**Metabolites identified in horse meat (Equus caballus) ethanol extract**

Horse meat samples were extracted with ethanol and analysed by reverse-phase liquid chromatography with positive-mode tandem mass spectrometry. Compounds were named by matching fragmentation spectra to libraries. Skeletal muscle is rich in creatine, used for energy buffering, and in histidine dipeptides such as carnosine.

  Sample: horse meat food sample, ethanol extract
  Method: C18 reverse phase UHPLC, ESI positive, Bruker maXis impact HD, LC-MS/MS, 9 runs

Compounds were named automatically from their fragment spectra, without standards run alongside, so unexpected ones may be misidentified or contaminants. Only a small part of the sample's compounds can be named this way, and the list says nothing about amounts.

Carnosine: found in 9 of 9 runs; Phenylalanine: found in 9 of 9 runs; Tryptophan: found in 8 of 9 runs; Creatine: found in 6 of 9 runs; Histidine: found in 4 of 9 runs; Riboflavin: found in 4 of 9 runs; Glycerophosphocholine: found in 2 of 9 runs; Tyrosine: found in 2 of 9 runs.

Carnosine and creatine are classic skeletal muscle metabolites, and glycerophosphocholine is a common breakdown product of membrane phospholipids in tissue. Riboflavin is a B vitamin supplied in the diet that is present in meat.